Bacteroides thetaiotaomicron Putative peptidoglycan bound protein (BT_3988)

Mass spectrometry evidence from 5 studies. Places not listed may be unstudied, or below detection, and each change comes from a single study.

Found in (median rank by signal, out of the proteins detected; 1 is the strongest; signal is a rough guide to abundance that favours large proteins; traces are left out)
• cultured cells (Bacteroides thetaiotaomicron with Agathobacter rectalis)  no. 700 of 2000 (1 study)
• cultured cells  no. 1100 of 2100 (2 studies, 1000 to 1100)

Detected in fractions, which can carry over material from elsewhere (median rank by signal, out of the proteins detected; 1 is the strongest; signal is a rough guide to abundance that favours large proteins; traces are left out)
• cultured cells, outer membrane vesicles  no. 84 of 760 (1 study)
• cultured cells, membranes  no. 420 of 3200 (1 study)

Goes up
• Bacteroides thetaiotaomicron VPI-5482 cultures in minimal medium | egg-white protein vs glucose as sole carbon source | 25× (n=3)
• Bacteroides thetaiotaomicron VPI-5482 cultures in minimal medium | mucin vs glucose as sole carbon source | 8.2× (n=3)
• Bacteroides thetaiotaomicron VPI-5482 cultures in minimal medium | soy protein vs glucose as sole carbon source | 27× (n=3)
• Bacteroides thetaiotaomicron VPI-5482 cultures in minimal medium | yeast protein vs glucose as sole carbon source | 7.4× (n=3)
• Bacteroides thetaiotaomicron VPI-5482 cultures in minimal medium | egg-white protein vs yeast protein as sole carbon source | 3.4× (n=4)
• Bacteroides thetaiotaomicron grown anaerobically in mGAM medium | co-culture with Agathobacter rectalis vs mono-culture | 2.4× (n=4)

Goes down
• outer membrane vesicles from cultures of Bacteroides thetaiotaomicron VPI-5482 | glucose-6-phosphate dehydrogenase (BT1221) deletion vs wild type | 2.6× (n=5)